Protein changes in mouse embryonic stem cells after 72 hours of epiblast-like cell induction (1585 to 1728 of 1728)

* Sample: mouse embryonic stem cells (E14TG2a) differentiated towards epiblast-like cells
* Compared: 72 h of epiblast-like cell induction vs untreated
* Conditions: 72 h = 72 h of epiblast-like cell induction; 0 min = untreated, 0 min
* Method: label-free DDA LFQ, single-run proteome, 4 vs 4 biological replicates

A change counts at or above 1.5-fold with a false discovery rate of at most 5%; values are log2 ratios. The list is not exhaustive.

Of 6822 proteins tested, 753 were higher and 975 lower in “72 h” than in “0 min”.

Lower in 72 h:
* Hsdl1 (Inactive hydroxysteroid dehydrogenase-like protein 1) [Q8BTX9] | -0.7, 4/4 agree
* Pias2 (E3 SUMO-protein ligase PIAS2) [Q8C5D8] | -0.7, 4/4 agree
* Ugp2 (UTP--glucose-1-phosphate uridylyltransferase) [Q91ZJ5] | -0.7, 4/4 agree
* Chp1 (Calcineurin B homologous protein 1) [P61022] | -0.7, 4/4 agree
* Polr2i (DNA-directed RNA polymerase II subunit RPB9) [P60898] | -0.7, 4/4 agree
* Brca1 (Breast cancer type 1 susceptibility protein homolog) [P48754] | -0.7, 4/4 agree
* Pak4 (Serine/threonine-protein kinase PAK 4) [Q8BTW9] | -0.7, 4/4 agree
* Pdpk1 (3-phosphoinositide-dependent protein kinase 1) [Q9Z2A0] | -0.7, 4/4 agree
* Arhgef18 (Rho guanine nucleotide exchange factor 18) [Q6P9R4] | -0.7, 4/4 agree
* Anxa4 (Annexin A4) [P97429] | -0.7, 4/4 agree
* Lamp1 (Lysosome-associated membrane glycoprotein 1) [P11438] | -0.7, 4/4 agree
* Sirt6 (NAD-dependent protein deacylase sirtuin-6) [P59941] | -0.7, 4/4 agree
* Cpne3 (Copine-3) [Q8BT60] | -0.7, 4/4 agree
* Hexim1 (Protein HEXIM1) [Q8R409] | -0.7, 4/4 agree
* Gpx1 (Glutathione peroxidase 1) [P11352] | -0.7, 4/4 agree
* Igf2r (Cation-independent mannose-6-phosphate receptor) [Q07113] | -0.7, 4/4 agree
* Nup210 (Nuclear pore membrane glycoprotein 210) [Q9QY81] | -0.7, 4/4 agree
* Xrn2 (5'-3' exoribonuclease 2) [Q9DBR1] | -0.7, 4/4 agree
* Erp44 (Endoplasmic reticulum resident protein 44) [Q9D1Q6] | -0.7, 4/4 agree
* Slc25a13 (Electrogenic aspartate/glutamate antiporter SLC25A13, mitochondrial) [Q9QXX4] | -0.7, 4/4 agree
* Epn2 (Epsin-2) [Q8CHU3] | -0.7, 4/4 agree
* Fndc3a (Fibronectin type-III domain-containing protein 3A) [Q8BX90] | -0.7, 4/4 agree
* Tbcel (Tubulin-specific chaperone cofactor E-like protein) [Q8C5W3] | -0.7, 4/4 agree
* Cog2 (Conserved oligomeric Golgi complex subunit 2) [Q921L5] | -0.7, 4/4 agree
* Fam83d (Protein FAM83D) [Q9D7I8] | -0.7, 4/4 agree
* FAM120A (Constitutive coactivator of PPAR-gamma-like protein 1) [Q6A0A9] | -0.7, 4/4 agree
* Srcap (Snf2-related CREBBP activator protein) [A0A087WNL7] | -0.7, 4/4 agree
* Smyd3 (Histone-lysine N-methyltransferase SMYD3) [Q9CWR2] | -0.7, 4/4 agree
* Arl15 (ADP-ribosylation factor-like protein 15) [Q8BGR6] | -0.7, 3/3 agree
* Plxnb2 (Plexin-B2) [B2RXS4] | -0.7, 4/4 agree
* Rnf34 (E3 ubiquitin-protein ligase RNF34) [Q99KR6] | -0.7, 4/4 agree
* Eps8l2 (Epidermal growth factor receptor kinase substrate 8-like protein 2) [Q99K30] | -0.7, 4/4 agree
* Cog3 (Conserved oligomeric Golgi complex subunit 3) [Q8CI04] | -0.7, 4/4 agree
* Ppp2r5c (Serine/threonine-protein phosphatase 2A 56 kDa regulatory subunit gamma isoform) [Q60996] | -0.7, 4/4 agree
* Aifm1 (Apoptosis-inducing factor 1, mitochondrial) [Q9Z0X1] | -0.7, 4/4 agree
* Eif4e2 (Eukaryotic translation initiation factor 4E type 2) [Q8BMB3] | -0.7, 4/4 agree
* Bcas3 (BCAS3 microtubule associated cell migration factor) [Q8CCN5] | -0.7, 4/4 agree
* Mapk9 (Mitogen-activated protein kinase 9) [Q9WTU6] | -0.7, 4/4 agree
* Pik3r1 (Phosphatidylinositol 3-kinase regulatory subunit alpha) [P26450] | -0.7, 4/4 agree
* Tmem120a (Transmembrane protein 120A) [Q8C1E7] | -0.7, 4/4 agree
* Ercc2 (General transcription and DNA repair factor IIH helicase subunit XPD) [O08811] | -0.7, 4/4 agree
* Sec23a (Protein transport protein Sec23A) [Q01405] | -0.7, 4/4 agree
* Urm1 (Ubiquitin-related modifier 1) [Q9D2P4] | -0.7, 4/4 agree
* Rnf7 (RING-box protein 2) [Q9WTZ1] | -0.7, 4/4 agree
* Cog1 (Conserved oligomeric Golgi complex subunit 1) [Q9Z160] | -0.7, 4/4 agree
* Wasf2 (Actin-binding protein WASF2) [Q8BH43] | -0.7, 4/4 agree
* Ufl1 (E3 UFM1-protein ligase 1) [Q8CCJ3] | -0.7, 4/4 agree
* Atp2b1 (Plasma membrane calcium-transporting ATPase 1) [G5E829] | -0.7, 4/4 agree
* Snx1 (Sorting nexin-1) [Q9WV80] | -0.7, 4/4 agree
* Tmem87a (Transmembrane protein 87A) [Q8BXN9] | -0.7, 4/4 agree
* Fyttd1 (UAP56-interacting factor) [Q91Z49] | -0.7, 4/4 agree
* Mars2 (Methionine--tRNA ligase, mitochondrial) [Q499X9] | -0.7, 4/4 agree
* Prkcsh (Glucosidase 2 subunit beta) [O08795] | -0.6, 4/4 agree
* Ptgr1 (Prostaglandin reductase 1) [Q91YR9] | -0.6, 4/4 agree
* Nck1 (SH2/SH3 adapter protein Nck1) [Q99M51] | -0.6, 4/4 agree
* Gtse1 (G2 and S phase-expressed protein 1) [Q8R080] | -0.6, 4/4 agree
* Pigs (GPI-anchor transamidase component PIGS) [Q6PD26] | -0.6, 4/4 agree
* Kif13b (Kinesin-like protein) [E9Q4K7] | -0.6, 4/4 agree
* Abitram (Protein Abitram) [Q80ZQ9] | -0.6, 4/4 agree
* Dtymk (Thymidylate kinase) [P97930] | -0.6, 4/4 agree
* Dipk2a (Divergent protein kinase domain 2A) [Q3USZ8] | -0.6, 4/4 agree
* Atp6v1e1 (V-type proton ATPase subunit E 1) [P50518] | -0.6, 4/4 agree
* Nbas (Neuroblastoma amplified sequence) [E9Q411] | -0.6, 4/4 agree
* Golgb1 (Golgin B1) [E9PVZ8] | -0.6, 4/4 agree
* Gipc1 (PDZ domain-containing protein GIPC1) [Q9Z0G0] | -0.6, 4/4 agree
* Arl3 (ADP-ribosylation factor-like protein 3) [Q9WUL7] | -0.6, 4/4 agree
* Pdlim1 (PDZ and LIM domain protein 1) [O70400] | -0.6, 4/4 agree
* Camk1d (Calcium/calmodulin-dependent protein kinase type 1D) [Q8BW96] | -0.6, 4/4 agree
* Phf3 (PHD finger protein 3) [B2RQG2] | -0.6, 4/4 agree
* Gtf2b (Transcription initiation factor IIB) [P62915] | -0.6, 4/4 agree
* Tuba1c (Tubulin alpha-1C chain) [P68373] | -0.6, 4/4 agree
* Tmem165 (Putative divalent cation/proton antiporter TMEM165) [P52875] | -0.6, 4/4 agree
* Sdf2l1 (Stromal cell-derived factor 2-like protein 1) [Q9ESP1] | -0.6, 4/4 agree
* Mccc1 (Methylcrotonoyl-CoA carboxylase subunit alpha, mitochondrial) [Q99MR8] | -0.6, 4/4 agree
* Gdf3 (Growth/differentiation factor 3) [Q07104] | -0.6, 4/4 agree
* Lonp2 (Lon protease homolog 2, peroxisomal) [Q9DBN5] | -0.6, 4/4 agree
* Hadhb (Trifunctional enzyme subunit beta, mitochondrial) [Q99JY0] | -0.6, 4/4 agree
* Ddah2 (Putative hydrolase DDAH2) [Q99LD8] | -0.6, 4/4 agree
* Mtch2 (Mitochondrial carrier homolog 2) [Q791V5] | -0.6, 4/4 agree
* Atp6v1a (V-type proton ATPase catalytic subunit A) [P50516] | -0.6, 4/4 agree
* Atp6v0d1 (V-type proton ATPase subunit d 1) [P51863] | -0.6, 4/4 agree
* Erich1 (Glutamate rich 1) [E9PY43] | -0.6, 4/4 agree
* Pik3cb (Phosphatidylinositol 4,5-bisphosphate 3-kinase catalytic subunit beta isoform) [Q8BTI9] | -0.6, 4/4 agree
* Dbt (Lipoamide acyltransferase component of branched-chain alpha-keto acid dehydrogenase complex, mitochondrial) [P53395] | -0.6, 4/4 agree
* Kat7 (Histone acetyltransferase KAT7) [Q5SVQ0] | -0.6, 4/4 agree
* Slc25a4 (ADP/ATP translocase 1) [P48962] | -0.6, 4/4 agree
* Fermt2 (Fermitin family homolog 2) [Q8CIB5] | -0.6, 4/4 agree
* Ccdc160 (Coiled-coil domain-containing protein 160) [Q3UYG1] | -0.6, 4/4 agree
* Pdcd4 (Programmed cell death protein 4) [Q61823] | -0.6, 4/4 agree
* Dbi (Acyl-CoA-binding protein) [P31786] | -0.6, 4/4 agree
* Nudt16l1 (Tudor-interacting repair regulator protein) [Q8VHN8] | -0.6, 4/4 agree
* Pop7 (Ribonuclease P protein subunit p20) [Q9DCH2] | -0.6, 4/4 agree
* Sco1 (Protein SCO1 homolog, mitochondrial) [Q5SUC9] | -0.6, 4/4 agree
* Atp1a1 (Sodium/potassium-transporting ATPase subunit alpha-1) [Q8VDN2] | -0.6, 4/4 agree
* Mier1 (Mesoderm induction early response protein 1) [Q5UAK0] | -0.6, 4/4 agree
* Zmym1 (Zinc finger, MYM domain containing 1) [Q3TJB1] | -0.6, 4/4 agree
* Ufc1 (Ubiquitin-fold modifier-conjugating enzyme 1) [Q9CR09] | -0.6, 4/4 agree
* Cmas (N-acylneuraminate cytidylyltransferase) [Q99KK2] | -0.6, 4/4 agree
* Dhx32 (Putative pre-mRNA-splicing factor ATP-dependent RNA helicase DHX32) [Q8BZS9] | -0.6, 4/4 agree
* Pus10 (tRNA pseudouridine synthase Pus10) [Q9D3U0] | -0.6, 4/4 agree
* Acat1 (Acetyl-CoA acetyltransferase, mitochondrial) [Q8QZT1] | -0.6, 4/4 agree
* Cluh (Clustered mitochondria protein homolog) [Q5SW19] | -0.6, 4/4 agree
* Plekhf2 (Pleckstrin homology domain-containing family F member 2) [Q91WB4] | -0.6, 4/4 agree
* Pbx2 (Pre-B-cell leukemia transcription factor 2) [O35984] | -0.6, 4/4 agree
* Foxj3 (Forkhead box protein J3) [Q8BUR3] | -0.6, 4/4 agree
* Impa2 (Inositol monophosphatase 2) [Q91UZ5] | -0.6, 4/4 agree
* Mesd (LRP chaperone MESD) [Q9ERE7] | -0.6, 4/4 agree
* Tmem231 (Transmembrane protein 231) [Q3U284] | -0.6, 4/4 agree
* Ap3s2 (AP-3 complex subunit sigma-2) [Q8BSZ2] | -0.6, 4/4 agree
* Tpd52 (Tumor protein D52) [Q62393] | -0.6, 4/4 agree
* Cul2 (Cullin-2) [Q9D4H8] | -0.6, 4/4 agree
* Wtap (Pre-mRNA-splicing regulator WTAP) [Q9ER69] | -0.6, 4/4 agree
* Ptpmt1 (Phosphatidylglycerophosphatase and protein-tyrosine phosphatase 1) [Q66GT5] | -0.6, 4/4 agree
* Aco2 (Aconitate hydratase, mitochondrial) [Q99KI0] | -0.6, 4/4 agree
* Pgm3 (Phosphoacetylglucosamine mutase) [Q9CYR6] | -0.6, 4/4 agree
* Ncoa3 (Nuclear receptor coactivator 3) [O09000] | -0.6, 4/4 agree
* Ddt (D-dopachrome decarboxylase) [O35215] | -0.6, 4/4 agree
* Ptges2 (Prostaglandin E synthase 2) [Q8BWM0] | -0.6, 4/4 agree
* Gm17067 (Predicted gene 17067) [E9Q6S4] | -0.6, 3/3 agree
* Apeh (Acylamino-acid-releasing enzyme) [Q8R146] | -0.6, 4/4 agree
* Exoc3 (Exocyst complex component 3) [Q6KAR6] | -0.6, 4/4 agree
* Cyfip1 (Cytoplasmic FMR1-interacting protein 1) [Q7TMB8] | -0.6, 4/4 agree
* Rnf138 (E3 ubiquitin-protein ligase RNF138) [Q9CQE0] | -0.6, 4/4 agree
* Nanp (N-acylneuraminate-9-phosphatase) [Q9CPT3] | -0.6, 4/4 agree
* Brd4 (Bromodomain-containing protein 4) [Q9ESU6] | -0.6, 4/4 agree
* Thumpd1 (THUMP domain-containing protein 1) [Q99J36] | -0.6, 4/4 agree
* Kmt2d (Histone-lysine N-methyltransferase 2D) [Q6PDK2] | -0.6, 4/4 agree
* Aff1 (AF4/FMR2 family member 1) [O88573] | -0.6, 4/4 agree
* Coro1b (Coronin-1B) [Q9WUM3] | -0.6, 4/4 agree
* Qsox2 (Sulfhydryl oxidase 2) [Q3TMX7] | -0.6, 4/4 agree
* Tm9sf4 (Transmembrane 9 superfamily member 4) [Q8BH24] | -0.6, 4/4 agree
* Ddx17 (Probable ATP-dependent RNA helicase DDX17) [Q501J6] | -0.6, 4/4 agree
* Elf2 (ETS-related transcription factor Elf-2) [Q9JHC9] | -0.6, 4/4 agree
* Src (Proto-oncogene tyrosine-protein kinase Src) [P05480] | -0.6, 4/4 agree
* Hsdl2 (Hydroxysteroid dehydrogenase-like protein 2) [Q2TPA8] | -0.6, 4/4 agree
* Ttf1 (Transcription termination factor 1) [Q62187] | -0.6, 4/4 agree
* Pex11b (Peroxisomal membrane protein 11B) [Q9Z210] | -0.6, 4/4 agree
* Hs1bp3 (HCLS1-binding protein 3) [Q3TC93] | -0.6, 4/4 agree
* Asph (Aspartyl/asparaginyl beta-hydroxylase) [Q8BSY0] | -0.6, 4/4 agree
* Dr1 (Protein Dr1) [Q91WV0] | -0.6, 4/4 agree
* Rab5b (Ras-related protein Rab-5B) [P61021] | -0.6, 4/4 agree
* Dnajb1 (DnaJ homolog subfamily B member 1) [Q9QYJ3] | -0.6, 4/4 agree
* Bpnt2 (Golgi-resident adenosine 3',5'-bisphosphate 3'-phosphatase) [Q80V26] | -0.6, 4/4 agree
* Fam234a (Protein FAM234A) [Q8C0Z1] | -0.6, 4/4 agree